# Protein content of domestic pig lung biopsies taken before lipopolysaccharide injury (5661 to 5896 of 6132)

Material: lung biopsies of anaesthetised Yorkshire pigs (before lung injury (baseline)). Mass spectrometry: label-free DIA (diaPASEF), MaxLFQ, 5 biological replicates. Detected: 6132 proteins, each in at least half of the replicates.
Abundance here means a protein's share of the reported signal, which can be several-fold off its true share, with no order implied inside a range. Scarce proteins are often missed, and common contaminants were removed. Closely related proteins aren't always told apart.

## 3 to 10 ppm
A0A286ZNZ8 (Non-specific serine/threonine protein kinase); A0A5G2QKY7 (Kinase); A0A8W4FKB0 (Cordon-bleu ubiquitin-like domain-containing protein); ADGRL4 (Adhesion G protein-coupled receptor L4) [A0A287B6Z7]; ADRA2A (Alpha-2A adrenergic receptor) [P18871]; AFAP1 (Actin filament associated protein 1) [A0A286ZRL2]; AFAP1L1 (Actin filament associated protein 1 like 1) [A0A5G2QRV4]; AGAP1 (ArfGAP with GTPase domain, ankyrin repeat and PH domain 1) [A0A287B1S5]; AGTRAP (Angiotensin II receptor associated protein) [A0A5G2QVK6]; AKAP10 (A-kinase anchor protein 10, mitochondrial) [P57770]; AKAP7 (A-kinase anchoring protein 7) [A0A287AEZ9]; ANAPC2 (Anaphase-promoting complex subunit 2) [A0A287B7V1]; ANO1 (Anoctamin) [I3LJG3]; AP5Z1 (Adaptor related protein complex 5 subunit zeta 1) [A0A5G2QZN7]; ARFRP1 (ADP ribosylation factor related protein 1) [A0A287AP37]; ARL2BP (ADP-ribosylation factor-like protein 2-binding protein) [A0A5G2QXD5]; ART3 (NAD(P)(+)--arginine ADP-ribosyltransferase) [A0A5K1UHA8]; ASF1A (Anti-silencing function 1A histone chaperone) [F1SF37]; ATG16L1 (Autophagy related 16 like 1) [I3LSJ0]; ATG2B (Autophagy related 2B) [A0A287BFM0].
ATP11C (Phospholipid-transporting ATPase) [F1RQ73]; ATXN1 (Ataxin-1) [F1RUJ3]; B3GNT2 (Hexosyltransferase) [F1SIW5]; BACH1 (BTB domain and CNC homolog 1) [A0A481CED7]; BANK1 (B cell scaffold protein with ankyrin repeats 1) [A0A5G2QV85]; BCCIP (BRCA2 and CDKN1A interacting protein) [A0A5G2RE64]; BICD1 (BICD cargo adaptor 1) [A0A5G2QFK4]; C13H3orf38 (Chromosome 13 C3orf38 homolog) [A0A286ZLK8]; C2CD2L (C2CD2 like) [F1SAH4]; C3H7orf50 (Chromosome 3 C7orf50 homolog) [A0A5G2R8C4]; CALCOCO1 (Calcium binding and coiled-coil domain 1) [I3LSQ0]; CASP9 (Caspase 9) [F1SUV9]; CASTOR2 (Cytosolic arginine sensor for mTORC1 subunit 2) [A0A480MPK0]; CBX8 (Chromobox 8) [A0A287BL41]; CCDC88A (Coiled-coil domain containing 88A) [A0A287B7U3]; CCDC9 (Coiled-coil domain containing 9) [A0A287ABU0]; CDC16 (Cell division cycle 16) [A0A5G2R054]; CDC23 (Cell division cycle 23) [F1RH91]; CDK13 (Cyclin dependent kinase 13) [F1SSC2]; CHUK (IkappaB kinase) [F1S8V5].
COIL (Coilin) [F1RSD6]; COMP (Cartilage oligomeric matrix protein) [F1S902]; CSF2RA (Fibronectin type-III domain-containing protein) [A0A287BFJ1]; CTH (Cystathionine gamma-lyase) [F1S9N9]; CTSF (Cathepsin F) [F1RUT4]; CWC15 (Spliceosome-associated protein CWC15 homolog) [A0A287BRL0]; DDX54 (RNA helicase) [A0A287BH58]; DGUOK (Deoxyguanosine kinase) [F1SLG6]; DHCR24 (24-dehydrocholesterol reductase) [I3LM80]; DHTKD1 (Dehydrogenase E1 and transketolase domain containing 1) [A0A8W4FHZ8]; DHX37 (DEAH-box helicase 37) [F1RFN6]; DNAJB12 (DnaJ heat shock protein family (Hsp40) member B12) [F1SU89]; DNAJB13 (DnaJ heat shock protein family (Hsp40) member B13) [F1SUR7]; DNTTIP2 (Deoxynucleotidyltransferase terminal interacting protein 2) [F1S537]; DPH7 (Diphthamide biosynthesis 7) [A0A287BE67]; DTNB (Dystrobrevin) [F1SDL5]; DYNC2LI1 (Cytoplasmic dynein 2 light intermediate chain 1) [A0A287AJ83]; DYNLL2 (Dynein light chain) [A0A5G2R8I6]; EIF4E3 (Eukaryotic translation initiation factor 4E family member 3) [A0A287A1E7]; ERBB2 (Receptor protein-tyrosine kinase) [F1RWM5].
ERCC4 (ERCC excision repair 4, endonuclease catalytic subunit) [F1RLR4]; FAM169A (Family with sequence similarity 169 member A) [A0A8W4FGJ6]; FAM241A (Family with sequence similarity 241 member A) [A0A287A0L6]; FAS (Tumor necrosis factor receptor superfamily member 6) [F1SCY7]; FBXO30 (F-box protein 30) [A0A287ASK2]; FCHSD1 (FCH and double SH3 domains 1) [F1RMS3]; FDFT1 (Squalene synthase) [A0A286ZNE7]; FGFR1OP2 (FGFR1 onco partner 2) [I3LNP7]; FOXJ3 (Forkhead box J3) [A0A287A806]; FRMD6 (FERM domain containing 6) [A0A287BKJ7]; GDE1 (Glycerophosphodiester phosphodiesterase 1) [I3LLY2]; GEMIN4 (Gem nuclear organelle associated protein 4) [A0A287BKG3]; GIGYF1 (GRB10 interacting GYF protein 1) [I3LGB6]; GJA1 (Gap junction alpha-1 protein) [Q29101]; GNL3 (Guanine nucleotide-binding protein-like 3) [A0A8W4F9L9]; GOLGA4 (Golgin A4) [F1RRC2]; GPAT4 (Glycerol-3-phosphate acyltransferase 4) [F1SE37]; GPC3 (Glypican-3) [K7GQ93]; GPIHBP1 (Glycosylphosphatidylinositol anchored high density lipoprotein binding protein 1) [A0A287BFC6]; HAPLN3 (Hyaluronan and proteoglycan link protein 3) [A0A5G2R305].
HDAC4 (Histone deacetylase) [A0A287BQF9]; HELZ (Helicase with zinc finger) [A0A287B474]; HGH1 (Protein HGH1 homolog) [A0A287AMW7]; HPDL (4-hydroxyphenylpyruvate dioxygenase) [A0A8W4F766]; HVCN1 (Voltage-gated hydrogen channel 1) [F1RNL6]; IGF2 (Insulin-like growth factor 2) [P23695]; IGFBP3 (Insulin-like growth factor-binding protein 3) [P16611]; IGSF6 (Immunoglobulin superfamily member 6) [I3LT34]; IMP3 (IMP U3 small nucleolar ribonucleoprotein 3) [F1SJ73]; INTS2 (Integrator complex subunit 2) [F1S221]; IPO11 (Importin 11) [A0A5G2QSF9]; IREB2 (Iron-responsive element-binding protein 2) [B3VKQ2]; ITPRIP (Inositol 1,4,5-trisphosphate receptor interacting protein) [F1S5N6]; KATNA1 (Katanin p60 ATPase-containing subunit A1) [I3LVP8]; KCTD14 (BTB domain-containing protein) [A0A287AC80]; KIAA0408 (KIAA0408) [A0A287ANP1]; KIF3A (Kinesin-like protein) [A0A5G2RB39]; KIRREL1 (Kin of IRRE-like protein 1) [A0A480EKD7]; KMT2A (Histone-lysine N-methyltransferase) [A0A286ZRD9]; LARP4 (La ribonucleoprotein 4) [A0A5K1URV9].
LDLR (Low density lipoprotein receptor) [K7GRR0]; LOC106507512 (KASH5-like coiled-coil domain-containing protein) [A0A287B0F4]; LOC110258923 (Nonsense-mediated mRNA decay factor SMG8) [A0A287AXJ0]; LOC110260994 (Ig-like domain-containing protein) [A0A5G2QTP8]; LONP2 (Lon protease homolog 2, peroxisomal) [F1REY1]; LOXL2 (Lysyl oxidase homolog) [A0A287AM88]; LRRC41 (Leucine-rich repeat-containing protein 41) [F1S3V9]; LSR (Lipolysis stimulated lipoprotein receptor) [F1RM78]; MAEA (RING-type E3 ubiquitin transferase) [A0A287ALN2]; MAPKAP1 (Target of rapamycin complex 2 subunit MAPKAP1) [A0A287A6Q9]; MATN4 (Matrilin 4) [F1SDQ7]; MCC (MCC regulator of WNT signaling pathway) [A0A5G2R1I9]; MICALL2 (MICAL like 2) [F1RIV6]; MINPP1 (Multiple inositol polyphosphate phosphatase 1) [F1SCZ6]; MKNK1 (MAP kinase interacting serine/threonine kinase 1) [B8XSK1]; MOCS3 (Adenylyltransferase and sulfurtransferase MOCS3) [A5GFZ6]; MRPL10 (Large ribosomal subunit protein uL10m) [A0A5G2QD40]; MRPL19 (Mitochondrial ribosomal protein L19) [A0A5G2QJX4]; MRPL2 (Mitochondrial ribosomal protein L2) [A0A287A143]; MRPL4 (Mitochondrial ribosomal protein L4) [A0A287B2W3].
MRPL50 (39S ribosomal protein L50, mitochondrial) [I3L9H6]; MRPS21 (28S ribosomal protein S21, mitochondrial) [A0A286ZNB3]; MTERF4 (Mitochondrial transcription termination factor 4) [F1SI05]; MTPAP (Mitochondrial poly(A) polymerase) [F1RWE3]; MXRA7 (Matrix remodeling associated 7) [A0A287B2B8]; MYD88 (Myeloid differentiation primary response protein MyD88) [A2TF48]; MYO5C (Myosin VC) [A0A287ARB4]; NAA20 (N-alpha-acetyltransferase 20, NatB catalytic subunit) [A0A287A576]; NCOA7 (Nuclear receptor coactivator 7) [F1S2V5]; NFATC2 (Nuclear factor of activated T cells 2) [A5GFS6]; NFXL1 (Nuclear transcription factor, X-box binding like 1) [A0A287A523]; NOL11 (Nucleolar protein 11) [F1RSM0]; NOL6 (Nucleolar protein 6) [F1SE91]; NUDT16L1 (Nudix hydrolase 16 like 1) [A0A287BGI5]; OLFM1 (Noelin isoform 4) [I3LLD2]; OMA1 (OMA1 zinc metallopeptidase) [I3LV41]; P2RX1 (P2X purinoceptor) [A0A5G2QGJ3]; PAM (Peptidylglycine alpha-amidating monooxygenase) [A0A287A5G2]; PARD3B (Par-3 family cell polarity regulator beta) [A0A480ILD7]; PCDH18 (Protocadherin 18) [A0A287A1I6].
PCDH7 (Protocadherin 7) [A0A5G2QXC2]; PDGFRA (Platelet-derived growth factor receptor alpha) [A0A287AYB4]; PEX5 (Peroxisomal biosis factor 5) [A0A287ADM4]; PGPEP1 (Pyroglutamyl-peptidase I) [A0A5G2QZE7]; PHACTR4 (Phosphatase and actin regulator 4) [A0A5G2QRB2]; PHF3 (PHD finger protein 3) [A0A287B6Q0]; PHIP (PH-interacting protein) [A0A5G2QXE1]; PI15 (Peptidase inhibitor 15) [F1RWK2]; PIAS4 (Protein inhibitor of activated STAT 4) [I3LNY9]; PIK3C2B (Phosphatidylinositol-4-phosphate 3-kinase catalytic subunit type 2 beta) [F1S374]; PIKFYVE (1-phosphatidylinositol-3-phosphate 5-kinase) [A0A287BD34]; PITPNM1 (Phosphatidylinositol transfer protein membrane associated 1) [A0A286ZXL2]; PKP2 (Plakophilin 2) [A0A5G2R2I1]; PLXNB1 (Plexin B1) [F1SLI0]; PNKD (PNKD metallo-beta-lactamase domain containing) [A0A287BJJ7]; PNPLA7 (Patatin like phospholipase domain containing 7) [A0A287A3A6]; POF1B (POF1B actin binding protein) [F1S1P8]; POLA1 (DNA polymerase) [A0A480JGU4]; PPP6R2 (Protein phosphatase 6 regulatory subunit 2) [A0A286ZKZ5]; PRORP (ribonuclease P) [A0A480Y4Z5].
PRPF39 (Pre-mRNA processing factor 39) [F1SI15]; PTPN14 (Tyrosine-protein phosphatase non-receptor type) [F1S2Y4]; PTPRB (protein-tyrosine-phosphatase) [A0A287BPL0]; RAB11FIP2 (Rab11 family-interacting protein 2) [A0A287BJL3]; RAB44 (RAB44, member RAS onco family) [F1RVT2]; RAF1 (non-specific serine/threonine protein kinase) [I3LAS8]; RASA2 (RAS p21 protein activator 2) [A0A287B5R2]; RCE1 (Farnesylated proteins-converting enzyme 2) [A0A287A799]; RFX3 (Regulatory factor X3) [A0A287ANK6]; RGS12 (Regulator of G protein signaling 12) [F1S8N3]; RHPN2 (Rhophilin Rho GTPase binding protein 2) [I3LRU1]; RIN2 (Ras and Rab interactor 2) [I3LR24]; RIPK2 (Receptor-interacting serine/threonine-protein kinase 2) [K7GL70]; RPL22L1 (60S ribosomal protein L22-like 1) [A0A287AGH0]; RPRD1A (Regulation of nuclear pre-mRNA domain-containing protein) [A0A287BF49]; RRP7A (Ribosomal RNA processing 7 homolog A) [A0A287BPJ2]; RSPH9 (Radial spoke head component 9) [F1RRH7]; RSRC2 (Arginine and serine rich coiled-coil 2) [A0A287B2I4]; SAMD1 (Sterile alpha motif domain containing 1) [A0A287A2N4]; SDS (L-serine ammonia-lyase) [K9IVJ5].
SEC14L1 (SEC14 like lipid binding 1) [F1RZ70]; SELENOM (Selenoprotein M) [A0A8W4FJJ8]; SEPSECS (O-phosphoseryl-tRNA(Sec) selenium transferase) [A0A287BER0]; SERHL2 (Serine hydrolase like 2) [A0A286ZYD0]; SERPINE1 (Plasminogen activator inhibitor 1) [P79335]; SESN1 (Sestrin 1) [F1RT20]; SFXN2 (Sidoreflexin) [F1S852]; SH3PXD2A (SH3 and PX domain-containing protein 2A) [A0A286ZWS2]; SIGMAR1 (Sigma non-opioid intracellular receptor 1) [A0A287BCF9]; SIK3 (non-specific serine/threonine protein kinase) [A0A8W4FQH7]; SIL1 (Nucleotide exchange factor SIL1) [A0A8W4F9W2]; SIPA1L1 (Signal induced proliferation associated 1 like 1) [A0A8W4FC17]; SLC35E1 (Solute carrier family 35 member E1) [F1S9W2]; SLC4A7 (Anion exchange protein) [A0A286ZI11]; SMAD1 (Mothers against decapentaplegic homolog) [Q864V7]; SMARCAD1 (SWI/SNF-related matrix-associated actin-dependent regulator of chromatin subfamily A containing DEAD/H box 1) [A0A286ZKS9]; SMC5 (Structural maintenance of chromosomes protein 5) [A0A287BFX9]; SMG5 (Nonsense-mediated mRNA decay factor) [A0A287AHD2]; STK39 (non-specific serine/threonine protein kinase) [A0A5G2QZU5]; STRADA (STE20 related adaptor alpha) [F1RSI6].
TAX1BP1 (Tax1 binding protein 1) [K7GLC2]; TBX5 (T-box transcription factor 5) [A0A287BFS2]; TDRD7 (Tudor domain-containing protein 7) [A0A480HIF7]; THNSL1 (Threonine synthase like 1) [F1RVJ6]; TIMM29 (Translocase of inner mitochondrial membrane 29) [F1S588]; TM2D2 (TM2 domain containing 2) [I3LTJ8]; TMEM165 (GDT1 family protein) [A0A287AIG2]; TMEM259 (Membralin isoform 1) [I3LJ31]; TMEM41A (Transmembrane protein 41A) [I3LPS6]; TMF1 (TATA element modulatory factor 1) [F1SFP6]; TNFAIP3 (ubiquitinyl hydrolase 1) [F1S6A4]; TOMM34 (Mitochondrial import receptor subunit TOM34) [A0A287BPA2]; TSEN34 (tRNA-splicing endonuclease subunit Sen34) [F1RNG9]; TTC4 (Tetratricopeptide repeat domain 4) [A0A287ASL4]; TTL (Tubulin--tyrosine ligase) [P38160]; TUBGCP6 (Tubulin gamma complex associated protein 6) [A0A8W4FDV6]; TYK2 (Tyrosine-protein kinase) [F1S3L9]; UBR2 (E3 ubiquitin-protein ligase) [A0A287A3C8]; URB1 (URB1 ribosome biosis homolog) [A0A286ZYB9]; UVRAG (UV radiation resistance associated) [A0A286ZMD0].
VANGL1 (Vang-like protein) [F1SAW7]; VTI1A (Vesicle transport through interaction with t-SNAREs 1A) [F1S5L0]; WAC (WW domain containing adaptor with coiled-coil) [F1SE54]; WDR41 (WD repeat domain 41) [A0A5G2RM93]; WDR46 (WD repeat domain 46) [A0A287BMA8]; WDR47 (WD repeat domain 47) [A0A5G2QLE0]; WWP1 (E3 ubiquitin-protein ligase) [A0A5G2Q938]; XRN1 (5'-3' exoribonuclease 1) [A0A5G2QSC5]; YEATS4 (YEATS domain containing 4) [A0A286ZZ62]; YJU2 (Splicing factor YJU2) [A0A5G2QX80]; YTHDC2 (RNA helicase) [A0A287AYE2]; YTHDF1 (YTH domain-containing family protein) [A0A5G2QEJ5]; ZNF281 (Zinc finger protein 281) [F1S5D4]; ZNF574 (Zinc finger protein 574) [A0A8W4FR20]; ZNF787 (Zinc finger protein 787) [F1RMK7]; ZNF830 (Zinc finger protein 830) [A0A5G2QYZ8].